TAX1BP1 Tax1 binding protein 1, Sus scrofa

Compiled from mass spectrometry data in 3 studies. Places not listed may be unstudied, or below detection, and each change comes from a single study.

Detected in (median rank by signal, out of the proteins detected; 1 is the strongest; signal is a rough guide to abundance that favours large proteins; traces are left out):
• anterior pituitary cells	#1500 of 6400 (1 study)
• caudate nucleus	#1500 of 5100 (1 study)
• cerebral cortex	#1700 of 4600 (1 study)
• pancreatic ductal organoids	#4300 of 8300 (1 study)